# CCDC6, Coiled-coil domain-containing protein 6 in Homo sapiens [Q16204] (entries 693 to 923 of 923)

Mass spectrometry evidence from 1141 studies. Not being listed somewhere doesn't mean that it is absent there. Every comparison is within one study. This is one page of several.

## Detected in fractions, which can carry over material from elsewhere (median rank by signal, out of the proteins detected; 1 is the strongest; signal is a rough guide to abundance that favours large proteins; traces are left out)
- pancreatic cancer cell lines, culture medium; no. 800 of 4100 (1 study)
- KM12L4a cells, culture medium; no. 660 of 2700 (1 study)
- Huh7 cells, cytoplasm; no. 990 of 5700 (1 study)
- retina, lysis buffer extract; no. 880 of 4400 (1 study)
- cancer-associated fibroblasts, culture medium; no. 900 of 4100 (1 study)
- spinal cord, synaptoneurosomes; no. 1100 of 5500 (1 study)
- K562 cells, NP-40-soluble fraction; no. 1100 of 5400 (1 study)
- HEK293F cells, cytosol; no. 830 of 2900 (1 study)
- lung cancer cell lines, culture medium; no. 1000 of 4100 (1 study)
- cerebral cortex, synaptoneurosomes; no. 1200 of 5400 (1 study)
- HEK293 cells, soluble fraction; no. 1100 of 4300 (1 study)
- retina, RIPA buffer extract; no. 1100 of 4600 (1 study)
- hippocampus, lysis buffer extract; no. 1100 of 4300 (1 study)
- MDA-MB-231 cells, cytosol; no. 1200 of 4200 (1 study)
- angular gyrus, sarkosyl-insoluble fraction; no. 2000 of 7500 (1 study)

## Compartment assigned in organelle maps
- cytosol; U2OS cells, NCI-H2009 cells, HEK293 cells, SGBS preadipocytes, iNeurons, HaCaT cells, iPSC-CMs, A549 cells
- cytosol, including cytoskeleton; HCC827 cells, MCF7 cells, NCI-H322 cells

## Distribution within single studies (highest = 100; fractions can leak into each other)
- HCC38 cells 100, T47D cells 82, HCC1419 cells 66, HCC1143 cells 66, down to SUM149PT cells 46
- SUM185PE cells 100, HCC1937 cells 55, MDA-MB-453 cells 55, MDA-MB-468 cells 53, down to HCC2157 cells 35
- hepatic stellate cells 100, liver sinusoidal endothelial cells 69, Kupffer cells 43, hepatocytes 13
- SET-2 cells 100, MM1 cells 67, KG-1 cells 65, KG-1a cells 62, down to HL-60 cells 20
- A375 cells 100, RPMI-7951 cells 99, SK-MEL-1 cells 85, G-361 cells 75, down to SK-MEL-3 cells 42
- TT cells 100, COR-L24 cells 78, SU.86.86 cells 36, KYSE-270 cells 24
- MKN cells 100, HFE cells 46, NUGC cells 38
- CAL-33 cells 100, HEK293T cells 86, SK-N-AS cells 84, Jurkat cells 49
- HuH-1 cells 100, HuH-6 cells 85, HLE cells 78, SNU-387 cells 73, down to Hep3B cells 42
- BLM cells 100, MCF7 cells 86, NCI-H1975 cells 63, SK-MEL-147 cells 60, down to Jurkat cells 33
- SW1990 cells 100, Panc 10.05 cells 91, AsPC-1 cells 81, PANC-1 cells 77, down to MIA PaCa-2 cells 25
- HuH-1 cells 100, Huh-6 cells 84, HLE cells 78, SNU-387 cells 73, down to Hep3B cells 42
- PANC-1 cells 100, PANC-1 and stellate cell co-culture 82, pancreatic stellate cells 45
- OVSAHO cells 100, NIH:OVCAR-3 cells 92, CaOV3 cells 60, IGROV1 cells 44, down to SK-OV-3 cells 25
- fractions of neural stem cells: cytosol 100, whole 80, nucleus 22
- fractions of HEK293T cells: REEP5-positive ER membrane vesicles 100, microsomes 52, whole 51
- fractions of HEK293T cells: SEC61b-positive ER membrane vesicles 100, microsomes 71, whole 52

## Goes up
- triple-negative breast tumor vs matched adjacent non-tumor tissue, in surgically resected breast tissue from patients with triple-negative breast cancer: 2x (n=9)
- BT-549 triple-negative breast cancer cells vs non-tumorigenic MCF-10A cells, in human BT-549 breast cancer cells vs human MCF-10A breast epithelial cells: 1.7x (n=9)
- SARS-CoV-2 infection (24 h) vs mock, in human Calu-3 cells: 1.4x (n=3)
- invasive carcinoma vs FOXJ1-negative epithelium, in laser-microdissected epithelial cells from human fallopian tube lesions and high-grade serous carcinoma: 1.9x (n=6)
- hydrocortisone (2.75 µM, 48 h) vs vehicle, in human H1944 lung adenocarcinoma cells grown after hormone deprivation: 1.6x (n=3)
- HNF4A DNA-binding domain deletion vs wild type, at day 16, in immature hepatocytes (day 16 of differentiation) derived from human embryonic stem cells: 1.5x (n=4)
- Zika virus infection vs mock, in empty-vector control cells, in human Huh7.5 hepatoma cells transduced with lentivirus: 2.3x (n=4)
- hepatocellular carcinoma tumor vs adjacent non-tumor tissue, in liver tissue from patients with hepatocellular carcinoma: 2.4x (n=124)
- hepatocellular carcinoma tumor vs matched adjacent non-tumor tissue, in liver tissue of hepatocellular carcinoma patients: 1.7x (n=8)
- lymphocyte-rich hepatocellular carcinoma vs adjacent normal tissue, in formalin-fixed paraffin-embedded liver tissue from patients with hepatocellular carcinoma: 2.3x (n=13)
- severe alcohol-related hepatitis vs healthy liver, in RIPA-soluble protein fraction of human liver tissue: 2.6x (n=11)
- MDA-MB-231 triple-negative breast cancer cells vs non-tumorigenic MCF-10A cells, in human MDA-MB-231 breast cancer cells vs human MCF-10A breast epithelial cells: 1.6x (n=9)
- chronic vs acute stimulation at day 6, in in vitro stimulated primary human T cells: 1.7x (n=3)
- chronic vs acute stimulation at day 8, in in vitro stimulated primary human T cells: 1.8x (n=3)
- 40 nM bis-HTE-dd-cGAMP for 18 h vs untreated, in human THP-1 monocytic cells: 1.5x (n=4)
- reconditioning with whole blood vs decellularized, in tissue-engineered human veins: 1.8x (n=15)

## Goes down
- 22Rv1 prostate cancer cells vs benign RWPE-1 cells, both in MEM, in human 22Rv1 prostate cancer cells vs human RWPE-1 benign prostate epithelial cells: 2.6x (n=3)
- thalidomide-degrader-resistant vs parental, in human A1847 ovarian cancer cells: 4.8x (n=4)
- actinomycin D + nutlin-3a vs untreated, in human A549 lung carcinoma cells (lysate): 1.9x (n=3)
- adipogenic differentiation (14 days) vs undifferentiated, in human bone marrow-derived mesenchymal stromal cells expanded in culture: 2.6x (n=5)
- cortical organoids (IDMA medium) vs undifferentiated iPSCs, in 10-week cortical organoids differentiated from human induced pluripotent stem cells vs human induced pluripotent stem cells (UCLiOO017-A-1 line): 1.6x (n=3)
- cortical organoids (BrainPhys medium) vs undifferentiated iPSCs, in 10-week cortical organoids differentiated from human induced pluripotent stem cells vs human induced pluripotent stem cells (UCLiOO017-A-1 line): 2.4x (n=3)
- embryoid bodies vs iPSCs, in embryoid bodies differentiated from human hi12 iPSCs vs human hi12 induced pluripotent stem cells: 1.5x (n=3)
- embryoid body differentiation vs undifferentiated stem cells, in embryoid bodies differentiated from human H9 embryonic stem cells vs human H9 embryonic stem cells: 1.3x (n=3)
- active eosinophilic esophagitis vs controls without active disease, in esophageal biopsies from people: 1.6x (n=15)
- HCMV infection (72 h) vs mock, in wild-type cells, in human HFF-1 foreskin fibroblasts: 1.6x (n=4)
- narciclasine (24 h) vs DMSO, in human HMC3 microglial cells: 1.6x (n=3)
- Torin2 (24 h) vs DMSO, in human HMC3 microglial cells: 1.7x (n=3)
- Ngn2-induced neurons (18 days) vs hiPSCs, in human hiPSC-derived Ngn2-induced neurons vs human hiPSCs: 1.7x (n=2)
- day 2 vs day 0 of neuronal differentiation, in H9 human embryonic stem cells differentiating into induced neurons by NGN2 induction: 1.4x (n=2)
- day 4 vs day 0 of neuronal differentiation, in H9 human embryonic stem cells differentiating into induced neurons by NGN2 induction: 1.6x (n=2)
- day 6 vs day 0 of neuronal differentiation, in H9 human embryonic stem cells differentiating into induced neurons by NGN2 induction: 1.7x (n=2)
- day 8 vs day 0 of neuronal differentiation, in H9 human embryonic stem cells differentiating into induced neurons by NGN2 induction: 1.7x (n=2); this study has 2 more such comparisons
- day 7 of neuronal induction vs undifferentiated iPSCs, in human iPSC-derived cells carrying doxycycline-inducible NGN2, cultured feeder-free: 1.9x (n=3)
- day 14 of neuronal induction vs undifferentiated iPSCs, in human iPSC-derived cells carrying doxycycline-inducible NGN2, cultured feeder-free: 2.2x (n=3)
- aneurysm tissue without thrombus vs control aorta, in infrarenal abdominal aorta tissue from human adults: 4.4x (n=5)
- day 3 of neuronal differentiation vs undifferentiated iPSCs, in human KOLF2.1J iPSCs differentiated into neurons in culture: 2.2x (n=5)
- day 7 of neuronal differentiation vs undifferentiated iPSCs, in human KOLF2.1J iPSCs differentiated into neurons in culture: 5.1x (n=5)
- day 10 of neuronal differentiation vs undifferentiated iPSCs, in human KOLF2.1J iPSCs differentiated into neurons in culture: 3.1x (n=5)
- day 14 of neuronal differentiation vs undifferentiated iPSCs, in human KOLF2.1J iPSCs differentiated into neurons in culture: 3x (n=5); this study has 2 more such comparisons
- day 3 vs day 0 of doxycycline-induced NGN3 differentiation, in human NGN3-inducible iPSC-derived neurons (NGN3m line) differentiated in culture: 1.6x (n=3)
- day 5 vs day 0 of doxycycline-induced NGN3 differentiation, in human NGN3-inducible iPSC-derived neurons (NGN3m line) differentiated in culture: 2.8x (n=3)
- day 5 vs day 3 of doxycycline-induced NGN3 differentiation, in human NGN3-inducible iPSC-derived neurons (NGN3m line) differentiated in culture: 1.8x (n=3)
- HSV-1 (MOI 0.1, 5 days) vs mock infection, in human iPSC-derived (KOLF2.1J) neurons differentiated for 21 days: 1.5x (n=3)
- HSV-1 (MOI 1, 5 days) vs mock infection, in human iPSC-derived (KOLF2.1J) neurons differentiated for 21 days: 1.6x (n=3)
- day 4 of differentiation vs day 0 iPSCs, in human Ff-I01 iPSCs differentiated into hepatocyte-like cells in 2D culture: 2.4x (n=2)
- day 7 of differentiation vs day 0 iPSCs, in human Ff-I01 iPSCs differentiated into hepatocyte-like cells in 2D culture: 2.6x (n=3)
- day 9 of differentiation vs day 0 iPSCs, in human Ff-I01 iPSCs differentiated into hepatocyte-like cells in 2D culture: 2.2x (n=3)
- day 11 of differentiation vs day 0 iPSCs, in human Ff-I01 iPSCs differentiated into hepatocyte-like cells in 2D culture: 2.5x (n=3); this study has 3 more such comparisons
- hepatocellular carcinoma vs intrahepatic cholangiocarcinoma on normal liver, in fresh-frozen tumour tissue from patients with liver or bile duct cancers: 2x (n=6)
- LNCaP prostate cancer cells vs benign RWPE-1 cells, both in MEM, in human LNCaP prostate cancer cells vs human RWPE-1 benign prostate epithelial cells: 2.2x (n=3)
- STARD7 shRNA knockdown vs control shRNA, in human MCF7 breast cancer cells: 1.6x (n=3)
- PMA vs untreated, in human MO3.13 oligodendroglial cell line: 1.9x (n=3)
- CAF-induced MDSC vs immature dendritic cells, in monocyte-derived myeloid cells from healthy human blood donors: 1.5x (n=3)
- day 21 neural stem cells vs day 0 iPSCs, in 3D neural stem cell spheroids derived from human SBAD2 iPSCs by neural induction vs human SBAD2 induced pluripotent stem cells: 1.7x (n=5)
- 500 nM brequinar (7 days) vs DMSO, in human PaTu-8902 pancreatic cancer cells: 1.4x (n=3)
- day 3 vs day 0 of neuronal induction, 3D culture, in human ReNcell neural stem cells differentiated into neurons: 1.3x (n=2)
- day 8 vs day 0 of neuronal induction, 3D culture, in human ReNcell neural stem cells differentiated into neurons: 1.5x (n=2)
- day 18 vs day 0 of neuronal induction, 3D culture, in human ReNcell neural stem cells differentiated into neurons: 1.7x (n=2)
- CTCF degradation by IAA (48 h) vs untreated, in human SEM B-cell acute lymphoblastic leukemia cells carrying an auxin-inducible degron on CTCF: 1.4x (n=3)
- retinoic acid (7 days) vs vehicle, in human SH-SY5Y neuroblastoma cells: quantified only in vehicle 7 d (n=3)
- retinoic acid in 10% FBS for 6 days vs undifferentiated, in human SH-SY5Y neuroblastoma cells: 2x (n=3)
- retinoic acid in 3% FBS for 6 days vs undifferentiated, in human SH-SY5Y neuroblastoma cells: 1.7x (n=3)
- 2 days after wounding vs 1 day after wounding, in full-thickness skin biopsies from leg wounds of healthy older adults: 1.5x (n=14)
- 4 days vs 0 min of differentiation, in human pluripotent stem cells differentiating into cerebral organoids: 1.6x (n=4)
- 8 days vs 0 min of differentiation, in human pluripotent stem cells differentiating into cerebral organoids: 1.8x (n=4)

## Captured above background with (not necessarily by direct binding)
- anti-PP4C vs IgG, control shRNA, in immunoprecipitates from human 59M ovarian cancer cells: quantified only in ctrl PP4C IP (n=3)
- anti-PPP4R3B vs IgG, control shRNA, in immunoprecipitates from human 59M ovarian cancer cells: quantified only in ctrl R3B IP (n=3)
- sHA1 pull-down vs biotin alone, in pull-downs with NeutrAvidin beads from lysates of human bone marrow stromal cells: quantified only in sHA1 (n=5)
- 6psHA pull-down vs biotin alone, in pull-downs with NeutrAvidin beads from lysates of human bone marrow stromal cells: quantified only in 6psHA (n=5)
- ppsHA pull-down vs biotin alone, in pull-downs with NeutrAvidin beads from lysates of human bone marrow stromal cells: quantified only in ppsHA (n=5)
- heparin pull-down vs biotin alone, in pull-downs with NeutrAvidin beads from lysates of human bone marrow stromal cells: quantified only in heparin (n=5)
- V5-CT45 pull-down vs V5 alone, in anti-V5 pull-downs from human COV318 ovarian cancer cells: 11x (n=3)
- APEX-KCNK3 pull-down vs YFP or empty-vector control, in streptavidin pull-downs of biotinylated proteins from human cells expressing APEX constructs: quantified only in APEX-KCNK3 (n=3)
- PLK1-3HA pull-down vs control pull-down, in anti-HA pull-downs from human cultured cells arrested in mitosis with nocodazole and treated with BI-2536: 7.7x (n=6)
- FLAG-TurboID-UPF1 vs FLAG-TurboID alone, in SMG7 knockout cells, in streptavidin pull-downs of biotinylated proteins from human Flp-In T-REx 293 cells expressing FLAG-TurboID constructs: quantified only in UPF1 SMG7 KO (n=3)
- anti-FLAG (FLAG-TCF7L1) pull-down vs IgG control, in chromatin immunoprecipitates from doxycycline-induced human H9-TCF7L1 embryonic stem cells: 7.5x (n=3)
- nsp1-BioID2 pull-down vs BioID2-HA control pull-down, in streptavidin pull-downs of biotinylated proteins from human HEK293 cells expressing BioID2 fusions: 3x (n=2)
- TurboID-FOXQ1 pull-down vs TurboID alone, in streptavidin pull-downs from human HEK293T cells expressing TurboID, treated with biotin: 5.7x (n=4)
- APEX2-SEC23B vs APEX2 alone, in parental cells, in human 293T cells expressing APEX2 alone or APEX2-tagged ER exit site components: quantified only in PAR SEC23B (n=4)
- APEX2-SEC12 vs APEX2 alone, in TECPR2 mutant cells, in human 293T cells expressing APEX2 alone or APEX2-tagged ER exit site components: quantified only in MUT SEC12 (n=4)
- APEX2-SEC16A vs APEX2 alone, in TECPR2 mutant cells, in human 293T cells expressing APEX2 alone or APEX2-tagged ER exit site components: quantified only in MUT SEC16A (n=4)
- APEX2-SEC23A vs APEX2 alone, in TECPR2 mutant cells, in human 293T cells expressing APEX2 alone or APEX2-tagged ER exit site components: quantified only in MUT SEC23A (n=4); this study has 2 more such comparisons
- LCA5 pull-down vs RAF1 control pull-down, in TTC30A/B double knockout cells, in Strep/FLAG-tag pull-downs from human HEK293T cells: 2.3x (n=4)
- APEX2-HspB2 with equimolar HspB3 vs APEX2-NLS control, in streptavidin pull-downs of biotinylated proteins from human HEK293T cells: 3.2x (n=2)
- AS25 monobody pull-down vs HA4 Y87A control monobody pull-down, in streptavidin pull-downs with biotinylated monobodies from human K562 cell lysate: quantified only in AS25 (n=3)
- FLAG-GFP PPP2R1A pull-down vs FLAG-GFP alone, in FLAG-GFP tandem affinity purifications from human MCF10A cells: quantified only in MCF10A PPP2R1A (n=3)
- ERα BAR vs no-primary-antibody control, in BAR pull-downs from human MCF7 cells: 4.2x (n=3)
- FLAG-GFP PPP2R1A pull-down vs FLAG-GFP alone, in FLAG-GFP tandem affinity purifications from human MDA-MB-231 cells: quantified only in MDA PPP2R1A (n=3)
- IFNAR2-TurboID vs Lyn11-GFP-TurboID, both with IFN-α2 for 20 min, in streptavidin pull-downs of biotinylated proteins from human MRC-5/hTERT lung fibroblasts expressing TurboID fusions: quantified only in IFNAR2 20 min (n=3)
- BirA-KINDLIN3 vs wild type, both with biotin, in streptavidin pull-downs from human NB4 promyelocytic leukemia cells differentiated with ATRA for 7 days: 10x (n=3)
- BirA-KINDLIN3 vs wild type, both without added biotin, in streptavidin pull-downs from human NB4 promyelocytic leukemia cells differentiated with ATRA for 7 days: 2.2x (n=3)
- anti-BAF155 pull-down vs rabbit IgG control, in co-immunoprecipitations from nuclear fractions of human NCI-H660 cells: quantified only in BAF155 H660 (n=3)
- V5-CT45 pull-down vs V5 alone, in anti-V5 pull-downs from human OVCAR5 ovarian cancer cells: quantified only in OVCAR5 V5-CT45 (n=3)
- APEX2-CCNF biotinylation with biotin-phenol vs without biotin-phenol, in streptavidin pull-downs from human SH-SY5Y cells stably expressing myc-APEX2-CCNF: quantified only in with biotin-phenol (n=3)

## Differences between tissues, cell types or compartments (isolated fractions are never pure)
- anion exchange early peak vs protein extract, in guanidine-HCl extracts of thoracic aortic aneurysm tissue from patients: 12x higher (n=3)
- immune-enriched vs tumor-enriched cellular neighborhood, in archival FFPE triple-negative breast cancer tissue, laser-microdissected cellular neighborhoods: 1.6x lower (n=4)
- nucleus vs cytosol, resting cells, in Homo sapiens CD4+ T cells: 2.9x lower (n=3)
- membrane/organelle fraction vs cytosol, resting cells, in Homo sapiens CD4+ T cells: 2.1x lower (n=3)
- isolated cerebral vessels vs bulk cortical tissue, in cortical brain tissue of healthy adult humans: 4.2x lower (n=4)
- nucleus vs cytoplasm in mock-infected cells, in Homo sapiens cultured cells: 22x lower (n=4)
- epithelium overlying fibroblastic foci vs IPF alveoli, in laser-capture microdissected formalin-fixed lung tissue from humans: 5.6x higher (n=11)
- FOXJ1-positive vs FOXJ1-negative epithelium, in laser-microdissected epithelial cells from human fallopian tube lesions and high-grade serous carcinoma: 1.8x lower (n=25)
- foreskin fibroblasts vs H9 embryonic stem cells, in Homo sapiens: 1.4x lower (n=3)
- hepatic stellate cells vs hepatocytes, in Homo sapiens: 8.2x higher (n=3)
- neurites vs somata, wild-type ZNF804A, in Homo sapiens iPSC-derived cortical neurons: 1.6x higher (n=5)
- KURAMOCHI vs OVSAHO cells, in Homo sapiens: 3.1x lower (n=6)
- KURAMOCHI vs NIHOVCAR3 cells, in Homo sapiens: 2.9x lower (n=6)
- KURAMOCHI vs CAOV3 cells, in Homo sapiens: 1.9x lower (n=6)
- liver sinusoidal endothelial cells vs hepatocytes, in Homo sapiens: 5.3x higher (n=3)
- nucleus vs whole cell input, in human neural stem cells: 3.2x lower (n=4)
- nucleus vs cytosol, in human neural stem cells: 4.3x lower (n=4)
- stroma vs tumor epithelium, in Homo sapiens: 1.6x lower (n=15)
- PC3 vs 22RV1 cells, both vehicle controls in full medium, in Homo sapiens: 4.6x higher (n=2)
- fibroblast-like synoviocytes vs mesenchymal stromal cells, in Homo sapiens: 2.3x higher (n=5)
- extracellular vesicles vs whole cell lysate, in Homo sapiens trophectoderm stem cells: 2x lower (n=6)

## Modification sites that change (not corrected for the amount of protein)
- S240 phosphorylation (Q16204): 30 min anti-IgM stimulation vs unstimulated, both with DMSO solvent, in human BL-2 Burkitt lymphoma cells: 1.6x higher (n=2)
- S240 phosphorylation (Q16204): monkeypox virus infection (24 h) vs mock, in human foreskin fibroblast HFF-1 cells: 1.5x higher (n=5)
- S240 phosphorylation (Q16204): 500 nM HSND80 (4 h) vs DMSO, in human MDA-MB-231 breast cancer cells: 2.7x lower (n=4)
- S240 phosphorylation (Q16204): DYRK1B-SFB overexpression (doxycycline, 36 h) vs DYRK1B control line, in human RPE1 epithelial cells: 2.2x higher (n=2)
- S240 phosphorylation (Q16204): DYRK1A(WT)-SFB overexpression vs parental, in human RPE-1 retinal pigment epithelial cells: 1.7x higher (n=4)
- S240 phosphorylation (Q16204): kinase-dead DYRK1A(K188R)-SFB vs wild-type DYRK1A-SFB overexpression, in human RPE-1 retinal pigment epithelial cells: 1.8x lower (n=4)
- S240 phosphorylation (Q16204): differentiated adipocytes (solvent) vs preadipocytes, in differentiated human SGBS adipocytes at day 12 vs human SGBS preadipocytes: 1.7x lower (n=4)
- S240 phosphorylation (Q16204): SCF (8 min) vs untreated, in human skin-derived mast cells cultured from skin: 1.8x higher (n=3)
- S240 phosphorylation (Q16204): SCF (30 min) vs untreated, in human skin-derived mast cells cultured from skin: 2.4x higher (n=3)
- S240 phosphorylation (Q16204): SCF (8 min) vs untreated, in human skin-derived mast cells cultured from foreskin tissue: 1.8x higher (n=3)
- S240 phosphorylation (Q16204): SCF (30 min) vs untreated, in human skin-derived mast cells cultured from foreskin tissue: 2.4x higher (n=3)
- S240 phosphorylation (Q16204): MRTX1257 (72 h) vs DMSO, in human SW837 colorectal cancer cells: 2x higher (n=4)
- S244 phosphorylation (Q16204): 30 min anti-IgM stimulation vs unstimulated, both with DMSO solvent, in human BL-2 Burkitt lymphoma cells: 1.5x higher (n=2)
- S244 phosphorylation (Q16204): 10% serum (10 min) vs untreated, in human cardiac myocytes (HCM) in culture: 2.2x higher (n=4)
- S244 phosphorylation (Q16204): VEGFA (15 min) vs untreated, in human coronary artery endothelial cells in culture: 1.6x higher (n=4)
- S244 phosphorylation (Q16204): 10% serum (10 min) vs untreated, in human DLD-1 cells: 1.6x higher (n=4)
- S244 phosphorylation (Q16204): monkeypox virus infection (24 h) vs mock, in human foreskin fibroblast HFF-1 cells: 1.5x higher (n=5)
- S244 phosphorylation (Q16204): 10% serum (10 min) vs untreated, in human ML-1 cells: 1.8x higher (n=4)
- S244 phosphorylation (Q16204): DYRK1B-SFB overexpression (doxycycline, 36 h) vs DYRK1B control line, in human RPE1 epithelial cells: 1.5x higher (n=2)
- S244 phosphorylation (Q16204): DYRK1A(WT)-SFB overexpression vs parental, in human RPE-1 retinal pigment epithelial cells: 1.9x higher (n=4)
- S244 phosphorylation (Q16204): kinase-dead DYRK1A(K188R)-SFB vs wild-type DYRK1A-SFB overexpression, in human RPE-1 retinal pigment epithelial cells: 1.9x lower (n=4)
- S244 phosphorylation (Q16204): differentiated adipocytes (solvent) vs preadipocytes, in differentiated human SGBS adipocytes at day 12 vs human SGBS preadipocytes: 1.8x lower (n=4)
- S244 phosphorylation (Q16204): SCF (8 min) vs untreated, in human skin-derived mast cells cultured from skin: 2.4x higher (n=3)
- S244 phosphorylation (Q16204): SCF (30 min) vs untreated, in human skin-derived mast cells cultured from skin: 3x higher (n=3)
- S244 phosphorylation (Q16204): SCF (8 min) vs untreated, in human skin-derived mast cells cultured from foreskin tissue: 2.4x higher (n=3)
- S244 phosphorylation (Q16204): SCF (30 min) vs untreated, in human skin-derived mast cells cultured from foreskin tissue: 3x higher (n=3)
- S244 phosphorylation (Q16204): 4 days vs 0 min of differentiation, in human pluripotent stem cells differentiating into cerebral organoids: 1.4x lower (n=4)
- S244 phosphorylation (Q16204): 8 days vs 0 min of differentiation, in human pluripotent stem cells differentiating into cerebral organoids: 1.4x lower (n=4)
- S323 phosphorylation (Q16204): 1Ins analog (10 nM, 15 min) vs unstimulated, in human SH-SY5Y neuroblastoma cells, serum-starved for 4 h: quantified only in 1Ins analog (n=6)
- S325 phosphorylation (Q16204): differentiated adipocytes (solvent) vs preadipocytes, in differentiated human SGBS adipocytes at day 12 vs human SGBS preadipocytes: quantified only in preadipocytes (n=4)
- S325 phosphorylation (Q16204): 1Ins analog (10 nM, 15 min) vs unstimulated, in human SH-SY5Y neuroblastoma cells, serum-starved for 4 h: quantified only in 1Ins analog (n=6)
- S325 phosphorylation (Q16204): SCF (8 min) vs untreated, in human skin-derived mast cells cultured from skin: quantified only in SCF 8 min (n=3)
- S325 phosphorylation (Q16204): SCF (8 min) vs untreated, in human skin-derived mast cells cultured from foreskin tissue: quantified only in SCF 8 min (n=3)
- S327 phosphorylation (Q16204): DYRK1A(WT)-SFB overexpression vs parental, in human RPE-1 retinal pigment epithelial cells: 1.5x higher (n=4)
- S327 phosphorylation (Q16204): kinase-dead DYRK1A(K188R)-SFB vs wild-type DYRK1A-SFB overexpression, in human RPE-1 retinal pigment epithelial cells: 1.5x lower (n=4)
- S328 phosphorylation (Q16204): DYRK1A(WT)-SFB overexpression vs parental, in human RPE-1 retinal pigment epithelial cells: 2.3x higher (n=4)
- S328 phosphorylation (Q16204): LB-100 (4 µM, 12 h) vs untreated, in human SW-480 colorectal adenocarcinoma cells: 1.5x lower (n=4)
- S351 phosphorylation (Q16204): 10% serum (10 min) vs untreated, in human cardiac myocytes (HCM) in culture: 4.6x higher (n=4)
- S351 phosphorylation (Q16204): 10% serum (10 min) vs untreated, in human DLD-1 cells: 1.7x higher (n=4)
- S351 phosphorylation (Q16204): 10% serum (10 min) vs untreated, in human HaCaT cells: 470x higher (n=4)
- S351 phosphorylation (Q16204): FGF4 (1 h) vs untreated, in human MCF-7 breast cancer cells: 3.4x lower (n=3)
- S351 phosphorylation (Q16204): 10% serum (10 min) vs untreated, in human MIA PaCa-2 cells: 1.8x higher (n=4)
- S351 phosphorylation (Q16204): 10% serum (10 min) vs untreated, in human ML-1 cells: 7.1x higher (n=4)
- S352 phosphorylation (Q16204): MRTX1257 (24 h) vs DMSO, in human NCI-H358 lung cancer cells: 1.5x higher (n=4)
- S352 phosphorylation (Q16204): doxycycline-induced KRAS G12D vs vehicle, in human iPSC-derived alveolar epithelial type 2 cells carrying doxycycline-inducible KRAS G12D: 1.4x lower (n=4)
- S352 phosphorylation (Q16204): DYRK1B-SFB overexpression (doxycycline, 36 h) vs DYRK1B control line, in human RPE1 epithelial cells: 1.5x lower (n=2)
- S359 phosphorylation (Q16204): carboplatin vs untreated, control siRNA, in human 59M ovarian cancer cells: 3.1x lower (n=4)
- S359 phosphorylation (Q16204): CT45 siRNA vs control siRNA, untreated, in human 59M ovarian cancer cells: 2.6x lower (n=4)
- S359 phosphorylation (Q16204): 10% serum (10 min) vs untreated, in human HaCaT cells: 6.9x lower (n=4)
- S359 phosphorylation (Q16204): 10% serum (10 min) vs untreated, in human ML-1 cells: 7.4x lower (n=4)
- S367 phosphorylation (Q16204): 2 µM rosiglitazone vs solvent control, in differentiated human SGBS adipocytes at day 12: 2.6x lower (n=4)
- S367 phosphorylation (Q16204): SCF (8 min) vs untreated, in human skin-derived mast cells cultured from skin: 2.2x higher (n=3)
- S367 phosphorylation (Q16204): SCF (30 min) vs untreated, in human skin-derived mast cells cultured from skin: 2.9x higher (n=3)
- S367 phosphorylation (Q16204): SCF (8 min) vs untreated, in human skin-derived mast cells cultured from foreskin tissue: 2.2x higher (n=3)
- S367 phosphorylation (Q16204): SCF (30 min) vs untreated, in human skin-derived mast cells cultured from foreskin tissue: 2.9x higher (n=3)
- S413 phosphorylation (Q16204): 10% serum (10 min) vs untreated, in human HaCaT cells: 3.8x lower (n=4)
- S417 phosphorylation (Q16204): okadaic acid vs untreated, in human retinal pigment epithelial cells: 1.4x higher (n=3)
- S417 phosphorylation (Q16204): differentiated adipocytes (solvent) vs preadipocytes, in differentiated human SGBS adipocytes at day 12 vs human SGBS preadipocytes: 12x lower (n=4)
- S419 phosphorylation (Q16204): vvDD-IL2 vaccinia virus infection vs mock, in human PANC-1 pancreatic carcinoma cells: 1.4x lower (n=4)
- S419 phosphorylation (Q16204): USP7 inhibitor (4 h) vs untreated, in human retinal pigment epithelial cells: 1.3x lower (n=2)
- S419 phosphorylation (Q16204): okadaic acid vs untreated, in human retinal pigment epithelial cells: 1.6x lower (n=3)
- S419 phosphorylation (Q16204): 2 µM rosiglitazone vs solvent control, in differentiated human SGBS adipocytes at day 12: 6.6x higher (n=4)
- S419 phosphorylation (Q16204): differentiated adipocytes (solvent) vs preadipocytes, in differentiated human SGBS adipocytes at day 12 vs human SGBS preadipocytes: 15x lower (n=4)
- S419 phosphorylation (Q16204): 4 days vs 0 min of differentiation, in human pluripotent stem cells differentiating into cerebral organoids: 1.8x lower (n=4)
- S419 phosphorylation (Q16204): 8 days vs 0 min of differentiation, in human pluripotent stem cells differentiating into cerebral organoids: 1.9x lower (n=4)
- S46 phosphorylation (Q16204): 10% serum (10 min) vs untreated, in human cardiac myocytes (HCM) in culture: 5.8x higher (n=4)
- S46 phosphorylation (Q16204): 10% serum (10 min) vs untreated, in human DLD-1 cells: 2x higher (n=4)
- S46 phosphorylation (Q16204): 10% serum (10 min) vs untreated, in human HaCaT cells: 4.7x higher (n=4)
- S52 phosphorylation (Q16204): vvDD-IL2 vaccinia virus infection vs mock, in human PANC-1 pancreatic carcinoma cells: 1.3x lower (n=4)
- S52 phosphorylation (Q16204): 4 days vs 0 min of differentiation, in human pluripotent stem cells differentiating into cerebral organoids: 1.7x lower (n=4)
- S52 phosphorylation (Q16204): 8 days vs 0 min of differentiation, in human pluripotent stem cells differentiating into cerebral organoids: 2.5x lower (n=4)
- S52 phosphorylation (Q16204): MRTX1257 (72 h) vs DMSO, in human SW837 colorectal cancer cells: 1.6x lower (n=4)
- T115 phosphorylation (Q16204): 4 days vs 0 min of differentiation, in human pluripotent stem cells differentiating into cerebral organoids: 1.8x lower (n=4)
- T115 phosphorylation (Q16204): 8 days vs 0 min of differentiation, in human pluripotent stem cells differentiating into cerebral organoids: 1.9x lower (n=4)
- T376 phosphorylation (Q16204): doxycycline-induced KRAS G12D vs vehicle, in human iPSC-derived alveolar epithelial type 2 cells carrying doxycycline-inducible KRAS G12D: 1.3x lower (n=4)
- T380 phosphorylation (Q16204): 10% serum (10 min) vs untreated, in human cardiac myocytes (HCM) in culture: 2.3x higher (n=4)
- T380 phosphorylation (Q16204): 10% serum (10 min) vs untreated, in human DLD-1 cells: 1.9x higher (n=4)
- T380 phosphorylation (Q16204): 10% serum (10 min) vs untreated, in human HaCaT cells: 2x higher (n=4)
- T380 phosphorylation (Q16204): 10% serum (10 min) vs untreated, in human HepG2 cells: 1.9x higher (n=4)
- T380 phosphorylation (Q16204): 10% serum (10 min) vs untreated, in human MIA PaCa-2 cells: 2x higher (n=4)
- T380 phosphorylation (Q16204): 10% serum (10 min) vs untreated, in human ML-1 cells: 1.9x higher (n=4)